# Trypanosoma cruzi C4B63_19g30 – cysteine desulfurase [A0A2V2VIF1]

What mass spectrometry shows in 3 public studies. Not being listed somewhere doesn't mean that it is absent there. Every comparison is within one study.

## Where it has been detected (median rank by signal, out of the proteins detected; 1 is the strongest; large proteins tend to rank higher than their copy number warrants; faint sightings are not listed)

cultured cells; #840 of 3200 (1 study)
cultured cells (Trypanosoma cruzi with Rattus norvegicus); #1100 of 3100 (1 study)
trypomastigotes; #1500 of 2300 (1 study)

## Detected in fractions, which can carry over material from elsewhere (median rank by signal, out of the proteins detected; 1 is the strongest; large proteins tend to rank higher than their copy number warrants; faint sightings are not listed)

cultured cells, soluble fraction; #580 of 2000 (1 study)

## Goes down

amastigotes vs epimastigotes — Trypanosoma cruzi Sylvio X10 amastigotes purified from infected H9-C2 cardiomyocyte cultures vs Trypanosoma cruzi Sylvio X10 epimastigotes from axenic culture — 1.3-fold (n=4)
cell-derived trypomastigotes vs epimastigotes — Trypanosoma cruzi Sylvio X10 cell culture-derived trypomastigotes from infected H9-C2 cardiomyocyte cultures vs Trypanosoma cruzi Sylvio X10 epimastigotes from axenic culture — 1.7-fold (n=4)